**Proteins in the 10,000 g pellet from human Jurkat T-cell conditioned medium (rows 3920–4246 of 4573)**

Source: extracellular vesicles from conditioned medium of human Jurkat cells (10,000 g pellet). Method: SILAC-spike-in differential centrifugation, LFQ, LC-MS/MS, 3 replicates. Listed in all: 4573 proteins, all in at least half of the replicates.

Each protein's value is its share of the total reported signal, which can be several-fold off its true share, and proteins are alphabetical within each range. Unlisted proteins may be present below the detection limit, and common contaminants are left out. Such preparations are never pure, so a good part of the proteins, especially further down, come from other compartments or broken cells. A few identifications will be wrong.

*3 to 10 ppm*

| Gene name | Accession | Description | Annotated in |
| --- | --- | --- | --- |
| AARS2 | Q5JTZ9 | Alanine--tRNA ligase, mitochondrial | mitochondrion |
| ABCB7 | O75027 | Iron-sulfur clusters transporter ABCB7, mitochondrial | mitochondrion |
| ADAM9 | Q13443 | Disintegrin and metalloproteinase domain-containing protein 9 | cell membrane and secreted |
| ADNP | Q9H2P0 | Activity-dependent neuroprotector homeobox protein | nucleus and chromosome |
| ADPGK | Q9BRR6 | ADP-dependent glucokinase | secreted |
| AFAP1 | Q8N556 | Actin filament-associated protein 1 | cytoplasm and cytoskeleton |
| AFG2B | Q9BVQ7 | ATPase family gene 2 protein homolog B | cytoplasm and cytoskeleton |
| AIF1 | P55008 | Allograft inflammatory factor 1 | cytoplasm and cytoskeleton |
| ALDH1B1 | P30837 | Aldehyde dehydrogenase X, mitochondrial | mitochondrion |
| ALDH6A1 | Q02252 | Methylmalonate-semialdehyde/malonate-semialdehyde dehydrogenase [acylating], mitochondrial | mitochondrion |
| ALG6 | Q9Y672 | Dolichyl pyrophosphate Man9GlcNAc2 alpha-1,3-glucosyltransferase | endoplasmic reticulum |
| ANKRD39 | Q53RE8 | Ankyrin repeat domain-containing protein 39 |  |
| ANKRD54 | Q6NXT1 | Ankyrin repeat domain-containing protein 54 | nucleus and cytoplasm |
| AP4B1 | Q9Y6B7 | AP-4 complex subunit beta-1 | Golgi |
| AP4E1 | Q9UPM8 | AP-4 complex subunit epsilon-1 | Golgi |
| APOL2 | Q9BQE5 | Apolipoprotein L2 | cytoplasm |
| ARHGAP19 | Q14CB8 | Rho GTPase-activating protein 19 | nucleus |
| ARHGEF11 | O15085 | Rho guanine nucleotide exchange factor 11 | cytoplasm and membrane |
| ARL6IP5 | O75915 | PRA1 family protein 3 | endoplasmic reticulum and cell membrane |
| ARMH3 | Q5T2E6 | Armadillo-like helical domain-containing protein 3 | Golgi and cytoplasm |
| ARRB1 | P49407 | Beta-arrestin-1 | cytoplasm and nucleus |
| ASCC2 | Q9H1I8 | Activating signal cointegrator 1 complex subunit 2 | nucleus |
| ASPSCR1 | Q9BZE9 | Tether containing UBX domain for GLUT4 | endomembrane system and endoplasmic reticulum |
| ATG2B | Q96BY7 | Autophagy-related protein 2 homolog B | preautophagosomal structure membrane and lipid droplet |
| ATPAF2 | Q8N5M1 | ATP synthase mitochondrial F1 complex assembly factor 2 | mitochondrion |
| BBS7 | Q8IWZ6 | BBSome complex member BBS7 | cell projection and cilium membrane |
| BCL10 | O95999 | B-cell lymphoma/leukemia 10 | cytoplasm and perinuclear region |
| BLM | P54132 | RecQ-like DNA helicase BLM | nucleus |
| BLOC1S4 | Q9NUP1 | Biogenesis of lysosome-related organelles complex 1 subunit 4 | cytoplasm |
| BLTP3A | Q6BDS2 | Bridge-like lipid transfer protein family member 3A | late endosome |
| BMPR2 | Q13873 | Bone morphogenetic protein receptor type-2 | cell membrane |
| BRD4 | O60885 | Bromodomain-containing protein 4 | nucleus and chromosome |
| BRI3BP | Q8WY22 | BRI3-binding protein | mitochondrion |
| BUD23 | O43709 | 18S rRNA (guanine-N(7))-methyltransferase | nucleus and nucleoplasm |
| C11orf68 | Q9H3H3 | UPF0696 protein C11orf68 |  |
| CADM4 | Q8NFZ8 | Cell adhesion molecule 4 | membrane |
| CAMKK2 | Q96RR4 | Calcium/calmodulin-dependent protein kinase kinase 2 | nucleus and cytoplasm |
| CASK | O14936 | Peripheral plasma membrane protein CASK | nucleus and cytoplasm |
| CCDC12 | Q8WUD4 | Coiled-coil domain-containing protein 12 |  |
| CCDC134 | Q9H6E4 | Coiled-coil domain-containing protein 134 | endoplasmic reticulum and secreted |
| CCDC90B | Q9GZT6 | Coiled-coil domain-containing protein 90B, mitochondrial | mitochondrion |
| CCNT1 | O60563 | Cyclin-T1 | nucleus |
| CD274 | Q9NZQ7 | Programmed cell death 1 ligand 1 | cell membrane and early endosome membrane |
| CD99L2 | Q8TCZ2 | CD99 antigen-like protein 2 | cell membrane and cell junction |
| CDC25C | P30307 | M-phase inducer phosphatase 3 | nucleus |
| CEP164 | Q9UPV0 | Centrosomal protein of 164 kDa | cytoplasm and cytoskeleton |
| CETN2 | P41208 | Centrin-2 | cytoplasm and cytoskeleton |
| CFAP36 | Q96G28 | Cilia- and flagella-associated protein 36 | nucleus and cytoplasm |
| CFDP1 | Q9UEE9 | Craniofacial development protein 1 | chromosome and centromere |
| CHCHD4 | Q8N4Q1 | Mitochondrial intermembrane space import and assembly protein 40 | mitochondrion |
| CHID1 | Q9BWS9 | Chitinase domain-containing protein 1 | secreted and lysosome |
| CHML | P26374 | Rab proteins geranylgeranyltransferase component A 2 | cytoplasm and cytosol |
| CHURC1 | Q8WUH1 | Protein Churchill |  |
| CIRBP | Q14011 | Cold-inducible RNA-binding protein | nucleus and nucleoplasm |
| CLGN | O14967 | Calmegin | endoplasmic reticulum |
| CMIP | Q8IY22 | C-Maf-inducing protein | nucleus and cytoplasm |
| CNKSR2 | Q8WXI2 | Connector enhancer of kinase suppressor of ras 2 | cytoplasm and membrane |
| COA4 | Q9NYJ1 | Cytochrome c oxidase assembly factor 4 homolog, mitochondrial | mitochondrion |
| COG8 | Q96MW5 | Conserved oligomeric Golgi complex subunit 8 | Golgi |
| COMMD7 | Q86VX2 | COMM domain-containing protein 7 | cytoplasmic vesicle |
| COPRS | Q9NQ92 | Coordinator of PRMT5 and differentiation stimulator | nucleus |
| COPZ1 | P61923 | Coatomer subunit zeta-1 | cytoplasm and Golgi |
| CPD | O75976 | Carboxypeptidase D | cell membrane |
| CTU1 | Q7Z7A3 | Cytoplasmic tRNA 2-thiolation protein 1 | cytoplasm |
| CUTC | Q9NTM9 | Copper homeostasis protein cutC homolog | cytoplasm and nucleus |
| DDX47 | Q9H0S4 | Probable ATP-dependent RNA helicase DDX47 | nucleus and nucleolus |
| DDX54 | Q8TDD1 | ATP-dependent RNA helicase DDX54 | nucleus and nucleolus |
| DDX60 | Q8IY21 | Probable ATP-dependent RNA helicase DDX60 | cytoplasm |
| DENND1B | Q6P3S1 | DENN domain-containing protein 1B | cytoplasm and cytosol |
| DENND6A | Q8IWF6 | Protein DENND6A | recycling endosome and cytoplasm |
| DHRS4 | Q9BTZ2 | Dehydrogenase/reductase SDR family member 4 | peroxisome and nucleus |
| DICER1 | Q9UPY3 | Endoribonuclease Dicer | cytoplasm and perinuclear region |
| DNAJB12 | Q9NXW2 | DnaJ homolog subfamily B member 12 | endoplasmic reticulum and nucleus |
| DPP10 | Q8N608 | Inactive dipeptidyl peptidase 10 | cell membrane |
| EAPP | Q56P03 | E2F-associated phosphoprotein | cytoplasm and nucleus |
| EBP | Q15125 | 3-beta-hydroxysteroid-Delta(8),Delta(7)-isomerase | endoplasmic reticulum and nucleus |
| ECD | O95905 | Protein ecdysoneless homolog | cytoplasm and nucleus |
| EEF2K | O00418 | Eukaryotic elongation factor 2 kinase |  |
| EGLN1 | Q9GZT9 | Egl nine homolog 1 | cytoplasm and nucleus |
| ELP4 | Q96EB1 | Elongator complex protein 4 | cytoplasm and nucleus |
| ELP6 | Q0PNE2 | Elongator complex protein 6 | cytoplasm and nucleus |
| EMC7 | Q9NPA0 | Endoplasmic reticulum membrane protein complex subunit 7 | endoplasmic reticulum |
| ERGIC1 | Q969X5 | Endoplasmic reticulum-Golgi intermediate compartment protein 1 | endoplasmic reticulum and Golgi |
| ESF1 | Q9H501 | ESF1 homolog | nucleus and nucleolus |
| ETS1 | P14921 | Protein C-ets-1 | nucleus and cytoplasm |
| EXOC6 | Q8TAG9 | Exocyst complex component 6 | cytoplasm and perinuclear region |
| EXOSC5 | Q9NQT4 | Exosome complex component RRP46 | nucleus and nucleolus |
| FAHD1 | Q6P587 | Oxaloacetate tautomerase FAHD1, mitochondrial | mitochondrion and cytoplasm |
| FAM111A | Q96PZ2 | Serine protease FAM111A | nucleus and chromosome |
| FAM111B | Q6SJ93 | Serine protease FAM111B |  |
| FAM133B/FAM133A | Q5BKY9 | Protein FAM133B |  |
| FAM184B | Q9ULE4 | Protein FAM184B |  |
| FAM76B | Q5HYJ3 | Protein FAM76B | nucleus |
| FBXO3 | Q9UK99 | F-box only protein 3 | nucleus |
| FKBP11 | Q9NYL4 | Peptidyl-prolyl cis-trans isomerase FKBP11 | membrane |
| FOXK1 | P85037 | Forkhead box protein K1 | nucleus and cytoplasm |
| FZD6 | O60353 | Frizzled-6 | membrane and cell membrane |
| GOLGA4 | Q13439 | Golgin subfamily A member 4 | cytoplasm and Golgi |
| GOLPH3L | Q9H4A5 | Golgi phosphoprotein 3-like | Golgi |
| GPT2 | Q8TD30 | Alanine aminotransferase 2 |  |
| GSDME | O60443 | Gasdermin-E | cell membrane and cytoplasm |
| GSKIP | Q9P0R6 | GSK3B-interacting protein | cytoplasm and nucleus |
| GSTCD | Q8NEC7 | Glutathione S-transferase C-terminal domain-containing protein | cytoplasm |
| H2BC21/H2BC3/H2BC17/… | Q16778 | Histone H2B type 2-E | nucleus and chromosome |
| HACE1 | Q8IYU2 | E3 ubiquitin-protein ligase HACE1 | Golgi and cytoplasm |
| HEATR6 | Q6AI08 | HEAT repeat-containing protein 6 |  |
| HELZ | P42694 | Probable helicase with zinc finger domain | nucleus |
| HEMK2 | Q9Y5N5 | Methyltransferase HEMK2 | nucleus |
| HIP1 | O00291 | Huntingtin-interacting protein 1 | cytoplasm and nucleus |
| HMMR | O75330 | Hyaluronan mediated motility receptor | cell surface and cytoplasm |
| IFNAR2 | P48551 | Interferon alpha/beta receptor 2 | cell membrane and secreted |
| INTS3 | Q68E01 | Integrator complex subunit 3 | nucleus and cytoplasm |
| ITGA2 | P17301 | Integrin alpha-2 | membrane |
| ITPK1 | Q13572 | Inositol-tetrakisphosphate 1-kinase |  |
| JMJD6 | Q6NYC1 | Bifunctional arginine demethylase and lysyl-hydroxylase JMJD6 | nucleus and nucleoplasm |
| KBTBD11 | O94819 | Kelch repeat and BTB domain-containing protein 11 |  |
| KCTD5 | Q9NXV2 | BTB/POZ domain-containing protein KCTD5 | cytoplasm and cytosol |
| KDM2A | Q9Y2K7 | Lysine-specific demethylase 2A | nucleus and nucleoplasm |
| KIAA0319L | Q8IZA0 | Dyslexia-associated protein KIAA0319-like protein | cytoplasmic granule membrane and Golgi |
| KIF16B | Q96L93 | Kinesin-like protein KIF16B | cytoplasm and cytoskeleton |
| KLHL11 | Q9NVR0 | Kelch-like protein 11 |  |
| KNL1 | Q8NG31 | Outer kinetochore KNL1 complex subunit KNL1 | nucleus and chromosome |
| LEPROTL1 | O95214 | Leptin receptor overlapping transcript-like 1 | membrane |
| LHPP | Q9H008 | Phospholysine phosphohistidine inorganic pyrophosphate phosphatase | cytoplasm and nucleus |
| LIX1L | Q8IVB5 | LIX1-like protein |  |
| LMAN2L | Q9H0V9 | VIP36-like protein | endoplasmic reticulum and Golgi |
| LMBRD1 | Q9NUN5 | Lysosomal cobalamin transport escort protein LMBD1 | endoplasmic reticulum and lysosome |
| LNPK | Q9C0E8 | Endoplasmic reticulum junction formation protein lunapark | endoplasmic reticulum |
| LPCAT1 | Q8NF37 | Lysophosphatidylcholine acyltransferase 1 | endoplasmic reticulum and Golgi |
| LPIN1 | Q14693 | Phosphatidate phosphatase LPIN1 | cytoplasm and cytosol |
| LTN1 | O94822 | E3 ubiquitin-protein ligase listerin | cytoplasm and cytosol |
| MACROD1 | Q9BQ69 | ADP-ribose glycohydrolase MACROD1 | nucleus |
| MAN1B1 | Q9UKM7 | Endoplasmic reticulum mannosyl-oligosaccharide 1,2-alpha-mannosidase | endoplasmic reticulum |
| MAP4K5 | Q9Y4K4 | Mitogen-activated protein kinase kinase kinase kinase 5 | cytoplasm |
| MAVS | Q7Z434 | Mitochondrial antiviral-signaling protein | mitochondrion and peroxisome |
| MAX | P61244 | Protein max | nucleus and cell projection |
| MBD3 | O95983 | Methyl-CpG-binding domain protein 3 | nucleus and chromosome |
| MCCC2 | Q9HCC0 | Methylcrotonoyl-CoA carboxylase beta chain, mitochondrial | mitochondrion |
| MED27 | Q6P2C8 | Mediator of RNA polymerase II transcription subunit 27 | nucleus |
| MFSD10 | Q14728 | Major facilitator superfamily domain-containing protein 10 | nucleus and cell membrane |
| MIF4GD | A9UHW6 | MIF4G domain-containing protein | cytoplasm and nucleus |
| MINDY3 | Q9H8M7 | Ubiquitin carboxyl-terminal hydrolase MINDY-3 | nucleus |
| MKLN1 | Q9UL63 | Muskelin | cytoplasm and cytosol |
| MMAB | Q96EY8 | Corrinoid adenosyltransferase MMAB | mitochondrion |
| MNAT1 | P51948 | CDK-activating kinase assembly factor MAT1 | nucleus |
| MPC2 | O95563 | Mitochondrial pyruvate carrier 2 | mitochondrion |
| MPG | P29372 | DNA-3-methyladenine glycosylase | cytoplasm and mitochondrion |
| MRPL22 | Q9NWU5 | Large ribosomal subunit protein uL22m | mitochondrion |
| MRPL37 | Q9BZE1 | Large ribosomal subunit protein mL37 | mitochondrion |
| MRPL38 | Q96DV4 | Large ribosomal subunit protein mL38 | mitochondrion |
| MRPL43 | Q8N983 | Large ribosomal subunit protein mL43 | mitochondrion |
| MRPL45 | Q9BRJ2 | Large ribosomal subunit protein mL45 | mitochondrion |
| MRPS10 | P82664 | Small ribosomal subunit protein uS10m | mitochondrion |
| MRPS26 | Q9BYN8 | Small ribosomal subunit protein mS26 | mitochondrion |
| MRPS5 | P82675 | Small ribosomal subunit protein uS5m | mitochondrion |
| MRPS7 | Q9Y2R9 | Small ribosomal subunit protein uS7m | mitochondrion |
| MTA3 | Q9BTC8 | Metastasis-associated protein MTA3 | nucleus and cytoplasm |
| MTCH1 | Q9NZJ7 | Mitochondrial carrier homolog 1 | mitochondrion |
| MTMR2 | Q13614 | Phosphatidylinositol-3,5-bisphosphate 3-phosphatase MTMR2 | cytoplasm and early endosome membrane |
| MTRR | Q9UBK8 | Methionine synthase reductase | cytoplasm |
| MTX2 | O75431 | Metaxin-2 | mitochondrion |
| MYEF2 | Q9P2K5 | Myelin expression factor 2 | nucleus |
| NADK2 | Q4G0N4 | NAD kinase 2, mitochondrial | mitochondrion |
| NAGA | P17050 | Alpha-N-acetylgalactosaminidase | lysosome |
| NARF | Q9UHQ1 | Nuclear prelamin A recognition factor | nucleus |
| NCAPD3 | P42695 | Condensin-2 complex subunit D3 | nucleus |
| NDC1 | Q9BTX1 | Nucleoporin NDC1 | nucleus and nuclear pore complex |
| NDUFAF2 | Q8N183 | NADH dehydrogenase [ubiquinone] 1 alpha subcomplex assembly factor 2 | mitochondrion |
| NDUFB3 | O43676 | NADH dehydrogenase [ubiquinone] 1 beta subcomplex subunit 3 | mitochondrion |
| NDUFB9 | Q9Y6M9 | NADH dehydrogenase [ubiquinone] 1 beta subcomplex subunit 9 | mitochondrion |
| NDUFC2 | O95298 | NADH dehydrogenase [ubiquinone] 1 subunit C2 | mitochondrion |
| NECTIN1 | Q15223 | Nectin-1 | cell membrane and cell junction |
| NELFB | Q8WX92 | Negative elongation factor B | nucleus |
| NEMF | O60524 | Ribosome quality control complex subunit NEMF | cytoplasm and cytosol |
| NENF | Q9UMX5 | Neudesin | secreted and extracellular space |
| NFS1 | Q9Y697 | Cysteine desulfurase | mitochondrion and cytoplasm |
| NISCH | Q9Y2I1 | Nischarin | cell membrane and cytoplasm |
| NOC3L | Q8WTT2 | Nucleolar complex protein 3 homolog | nucleus and nucleolus |
| NOTCH3 | Q9UM47 | Neurogenic locus notch homolog protein 3 | cell membrane and nucleus |
| NSMCE1 | Q8WV22 | Non-structural maintenance of chromosomes element 1 homolog | nucleus and chromosome |
| NTHL1 | P78549 | Endonuclease III-like protein 1 | nucleus and mitochondrion |
| NUDT16L1 | Q9BRJ7 | Tudor-interacting repair regulator protein | nucleus |
| OCLN | Q16625 | Occludin | cell membrane and cell junction |
| OPLAH | O14841 | 5-oxoprolinase | cytoplasm and cytosol |
| ORC2 | Q13416 | Origin recognition complex subunit 2 | nucleus |
| OSTC | Q9NRP0 | Oligosaccharyltransferase complex subunit OSTC | endoplasmic reticulum and membrane |
| OVCA2 | Q8WZ82 | Esterase OVCA2 |  |
| PARG | Q86W56 | Poly(ADP-ribose) glycohydrolase | nucleus and cytoplasm |
| PARP9 | Q8IXQ6 | Protein mono-ADP-ribosyltransferase PARP9 | cytoplasm and cytosol |
| PDCD2 | Q16342 | Programmed cell death protein 2 | nucleus |
| PDCL | Q13371 | Phosducin-like protein | cell projection and cilium |
| PEX11B | O96011 | Peroxisomal membrane protein 11B | peroxisome |
| PHF14 | O94880 | PHD finger protein 14 | nucleus and chromosome |
| PHKA1 | P46020 | Phosphorylase b kinase regulatory subunit alpha, skeletal muscle isoform | cell membrane |
| PHLPP2 | Q6ZVD8 | PH domain leucine-rich repeat-containing protein phosphatase 2 | cytoplasm and membrane |
| PIH1D1 | Q9NWS0 | PIH1 domain-containing protein 1 | nucleus |
| PIK3R2 | O00459 | Phosphatidylinositol 3-kinase regulatory subunit beta |  |
| PNO1 | Q9NRX1 | RNA-binding protein PNO1 | nucleus and nucleolus |
| POLR2D | O15514 | DNA-directed RNA polymerase II subunit RPB4 | nucleus |
| POLR3C | Q9BUI4 | DNA-directed RNA polymerase III subunit RPC3 | nucleus |
| POLR3D | P05423 | DNA-directed RNA polymerase III subunit RPC4 | nucleus |
| POLRMT | O00411 | DNA-directed RNA polymerase, mitochondrial | mitochondrion |
| PPIF | P30405 | Peptidyl-prolyl cis-trans isomerase F, mitochondrial | mitochondrion |
| PRCP | P42785 | Lysosomal Pro-X carboxypeptidase | lysosome |
| PRIM1 | P49642 | DNA primase small subunit |  |
| PSMB10 | P40306 | Proteasome subunit beta type-10 | cytoplasm and nucleus |
| PSRC1 | Q6PGN9 | Proline/serine-rich coiled-coil protein 1 | cytoplasm and cytoskeleton |
| PTPN22 | Q9Y2R2 | Tyrosine-protein phosphatase non-receptor type 22 | cytoplasm |
| PUS7L | Q9H0K6 | Pseudouridylate synthase PUS7L |  |
| RAB33B | Q9H082 | Ras-related protein Rab-33B | Golgi and preautophagosomal structure membrane |
| RBBP6 | Q7Z6E9 | E3 ubiquitin-protein ligase RBBP6 | nucleus and nucleolus |
| RBM33 | Q96EV2 | RNA-binding protein 33 | nucleus and cytoplasm |
| RER1 | O15258 | Protein RER1 | Golgi |
| RIOX2 | Q8IUF8 | Ribosomal oxygenase 2 | nucleus and nucleolus |
| RMDN1 | Q96DB5 | Regulator of microtubule dynamics protein 1 | cytoplasm and cytoskeleton |
| RNASEL | Q05823 | 2-5A-dependent ribonuclease | cytoplasm and mitochondrion |
| RNF115 | Q9Y4L5 | E3 ubiquitin-protein ligase RNF115 | cytoplasm and nucleus |
| RPAP1 | Q9BWH6 | RNA polymerase II-associated protein 1 | nucleus |
| RPL7L1 | Q6DKI1 | Ribosomal protein uL30-like |  |
| SACS | Q9NZJ4 | Sacsin | cytoplasm |
| SBNO1 | A3KN83 | Protein strawberry notch homolog 1 | nucleus |
| SCPEP1 | Q9HB40 | Retinoid-inducible serine carboxypeptidase | secreted |
| SCRN3 | Q0VDG4 | Secernin-3 |  |
| SDE2 | Q6IQ49 | Splicing regulator SDE2 | nucleus and cytoplasm |
| SEC11A | P67812 | Signal peptidase complex catalytic subunit SEC11A | endoplasmic reticulum |
| SEC61G | P60059 | Protein transport protein Sec61 subunit gamma | endoplasmic reticulum |
| SEL1L | Q9UBV2 | Protein sel-1 homolog 1 | endoplasmic reticulum |
| SELENOH | Q8IZQ5 | Selenoprotein H |  |
| SERGEF | Q9UGK8 | Secretion-regulating guanine nucleotide exchange factor | cytoplasm and nucleus |
| SERPINH1 | P50454 | Serpin H1 | endoplasmic reticulum |
| SGPL1 | O95470 | Sphingosine-1-phosphate lyase 1 | endoplasmic reticulum |
| SH3BP2 | P78314 | SH3 domain-binding protein 2 |  |
| SH3PXD2A | Q5TCZ1 | SH3 and PX domain-containing protein 2A | cytoplasm and cell projection |
| SHISA2 | Q6UWI4 | Protein shisa-2 homolog | endoplasmic reticulum |
| SIRT3 | Q9NTG7 | NAD-dependent protein deacetylase sirtuin-3, mitochondrial | mitochondrion |
| SKP2 | Q13309 | S-phase kinase-associated protein 2 | cytoplasm and nucleus |
| SLC27A4 | Q6P1M0 | Long-chain fatty acid transport protein 4 | endoplasmic reticulum |
| SLMAP | Q14BN4 | Sarcolemmal membrane-associated protein | cell membrane and sarcolemma |
| SLU7 | O95391 | Pre-mRNA-splicing factor SLU7 | nucleus and cytoplasm |
| SMAP2 | Q8WU79 | Stromal membrane-associated protein 2 | cytoplasm |
| SMARCD1 | Q96GM5 | SWI/SNF-related matrix-associated actin-dependent regulator of chromatin subfamily D member 1 | nucleus |
| SMC1B | Q8NDV3 | Structural maintenance of chromosomes protein 1B | nucleus and chromosome |
| SMC6 | Q96SB8 | Structural maintenance of chromosomes protein 6 | nucleus and chromosome |
| SMG6 | Q86US8 | Telomerase-binding protein EST1A | nucleus and nucleolus |
| SMG8 | Q8ND04 | Nonsense-mediated mRNA decay factor SMG8 |  |
| SOS2 | Q07890 | Son of sevenless homolog 2 |  |
| SPART | Q8N0X7 | Spartin | cytoplasm and midbody |
| SPINT2 | O43291 | Kunitz-type protease inhibitor 2 | cell membrane and cytoplasm |
| SSR3 | Q9UNL2 | Translocon-associated protein subunit gamma | endoplasmic reticulum |
| STING1 | Q86WV6 | Stimulator of interferon genes protein | endoplasmic reticulum and cytoplasm |
| STX10 | O60499 | Syntaxin-10 | Golgi |
| STX16 | O14662 | Syntaxin-16 | Golgi and cytoplasm |
| SUGP1 | Q8IWZ8 | SURP and G-patch domain-containing protein 1 | nucleus |
| SUPV3L1 | Q8IYB8 | ATP-dependent RNA helicase SUPV3L1, mitochondrial | nucleus and mitochondrion |
| SYNJ1 | O43426 | Synaptojanin-1 | cytoplasm and perinuclear region |
| TACC1 | O75410 | Transforming acidic coiled-coil-containing protein 1 | cytoplasm and nucleus |
| TAF6 | P49848 | Transcription initiation factor TFIID subunit 6 | nucleus |
| TAL1 | P17542 | T-cell acute lymphocytic leukemia protein 1 | nucleus |
| TAP2 | Q03519 | Antigen peptide transporter 2 | endoplasmic reticulum |
| TARBP1 | Q13395 | tRNA (guanosine(18)-2'-O)-methyltransferase TARBP1 |  |
| TARS3 | A2RTX5 | Threonine--tRNA ligase 2, cytoplasmic | cytoplasm and nucleus |
| TAX1BP1 | Q86VP1 | Tax1-binding protein 1 | cytoplasm and mitochondrion |
| TBL2 | Q9Y4P3 | Transducin beta-like protein 2 |  |
| THNSL1 | Q8IYQ7 | Threonine synthase-like 1 |  |
| TMEM138 | Q9NPI0 | Transmembrane protein 138 | vacuole and cell projection |
| TMEM165 | Q9HC07 | Putative divalent cation/proton antiporter TMEM165 | Golgi |
| TMEM50A | O95807 | Transmembrane protein 50A | membrane |
| TMEM94 | Q12767 | Transmembrane protein 94 | endoplasmic reticulum |
| TNFRSF10B | O14763 | Tumor necrosis factor receptor superfamily member 10B | membrane |
| TOP3B | O95985 | DNA topoisomerase 3-beta-1 |  |
| TP53BP1 | Q12888 | TP53-binding protein 1 | nucleus and chromosome |
| TP53I3 | Q53FA7 | Quinone oxidoreductase PIG3 |  |
| TRAPPC6A | O75865 | Trafficking protein particle complex subunit 6A | Golgi and endoplasmic reticulum |
| TREX1 | Q9NSU2 | Three-prime repair exonuclease 1 | nucleus and cytoplasm |
| TRIM24 | O15164 | Transcription intermediary factor 1-alpha | nucleus and cytoplasm |
| TRMT5 | Q32P41 | tRNA (guanine(37)-N(1))-methyltransferase | mitochondrion and nucleus |
| TRPC4AP | Q8TEL6 | Short transient receptor potential channel 4-associated protein | cytoplasm and perinuclear region |
| TSC22D1 | Q15714 | TSC22 domain family protein 1 | cytoplasm and nucleus |
| TSHR | P16473 | Thyrotropin receptor | cell membrane and basolateral cell membrane |
| TTYH2 | Q9BSA4 | Protein tweety homolog 2 | cell membrane |
| TUBE1 | Q9UJT0 | Tubulin epsilon chain | cytoplasm and cytoskeleton |
| UBE2T | Q9NPD8 | Ubiquitin-conjugating enzyme E2 T | nucleus |
| UBE3C | Q15386 | Ubiquitin-protein ligase E3C |  |
| ULBP2 | Q9BZM5 | UL16-binding protein 2 | cell membrane and endoplasmic reticulum |
| UNG | P13051 | Uracil-DNA glycosylase | mitochondrion and nucleus |
| UPRT | Q96BW1 | Uracil phosphoribosyltransferase homolog | cytoplasm and nucleus |
| URGCP | Q8TCY9 | Up-regulator of cell proliferation | cytoplasm and nucleus |
| USP18 | Q9UMW8 | Ubl carboxyl-terminal hydrolase 18 | cytoplasm and nucleus |
| USP22 | Q9UPT9 | Ubiquitin carboxyl-terminal hydrolase 22 | nucleus and cytoplasm |
| UTP4 | Q969X6 | U3 small nucleolar RNA-associated protein 4 homolog | nucleus and nucleolus |
| VARS2 | Q5ST30 | Valine--tRNA ligase, mitochondrial | mitochondrion |
| VPS35L | Q7Z3J2 | VPS35 endosomal protein-sorting factor-like | membrane and endosome |
| WASHC2A | Q641Q2 | WASH complex subunit 2A | early endosome membrane and cell membrane |
| WDR43 | Q15061 | WD repeat-containing protein 43 | nucleus and nucleolus |
| WDR59 | Q6PJI9 | GATOR2 complex protein WDR59 | lysosome |
| WDSUB1 | Q8N9V3 | WD repeat, SAM and U-box domain-containing protein 1 |  |
| WRN | Q14191 | Bifunctional 3'-5' exonuclease/ATP-dependent helicase WRN | nucleus and nucleolus |
| XIAP | P98170 | E3 ubiquitin-protein ligase XIAP | cytoplasm and nucleus |
| XPO4 | Q9C0E2 | Exportin-4 | cytoplasm and nucleus |
| YTHDF1 | Q9BYJ9 | YTH domain-containing family protein 1 | cytoplasm and p-body |
| YY1 | P25490 | Transcriptional repressor protein YY1 | nucleus |
| ZC3H7B | Q9UGR2 | Zinc finger CCCH domain-containing protein 7B | nucleus |
| ZFAND6 | Q6FIF0 | AN1-type zinc finger protein 6 | cytoplasm |
| ZFP91 | Q96JP5 | E3 ubiquitin-protein ligase ZFP91 | nucleus |
| ZNF330 | Q9Y3S2 | Zinc finger protein 330 | nucleus and nucleolus |
| ZNHIT2 | Q9UHR6 | Zinc finger HIT domain-containing protein 2 |  |

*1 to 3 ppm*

| Symbol | Accession | Protein | Annotated in |
| --- | --- | --- | --- |
| AP3B2 | Q13367 | AP-3 complex subunit beta-2 | cytoplasmic vesicle and clathrin-coated vesicle membrane |
| ATP5MF | P56134 | ATP synthase F(0) complex subunit f, mitochondrial | mitochondrion |
| CIAO2A | Q9H5X1 | Cytosolic iron-sulfur assembly component 2A | cytoplasm |
| CPSF4 | O95639 | Cleavage and polyadenylation specificity factor subunit 4 | nucleus |
| DECR2 | Q9NUI1 | Peroxisomal 2,4-dienoyl-CoA reductase [(3E)-enoyl-CoA-producing] | peroxisome |
| GDAP2 | Q9NXN4 | Ganglioside-induced differentiation-associated protein 2 |  |
| GINS2 | Q9Y248 | DNA replication complex GINS protein PSF2 | nucleus and chromosome |
| GPS2 | Q13227 | G protein pathway suppressor 2 | nucleus and mitochondrion |
| GUCD1 | Q96NT3 | Protein GUCD1 |  |
| HAX1 | O00165 | HCLS1-associated protein X-1 | mitochondrion and endoplasmic reticulum |
| MAGED1 | Q9Y5V3 | Melanoma-associated antigen D1 | cytoplasm and cell membrane |
| NEDD4L | Q96PU5 | E3 ubiquitin-protein ligase NEDD4-like | cytoplasm and Golgi |
| PAK1IP1 | Q9NWT1 | p21-activated protein kinase-interacting protein 1 | nucleus and nucleolus |
| PDCD2L | Q9BRP1 | Programmed cell death protein 2-like |  |
| RIOX1 | Q9H6W3 | Ribosomal oxygenase 1 | nucleus and nucleolus |
| SS18 | Q15532 | Protein SSXT | nucleus |
| STX17 | P56962 | Syntaxin-17 | endoplasmic reticulum and smooth endoplasmic reticulum membrane |
| TAF2 | Q6P1X5 | Transcription initiation factor TFIID subunit 2 | nucleus |
| TTPAL | Q9BTX7 | Alpha-tocopherol transfer protein-like |  |
| YPEL5 | P62699 | Protein yippee-like 5 | nucleus and cytoplasm |
| ZNHIT6 | Q9NWK9 | Box C/D snoRNA protein 1 |  |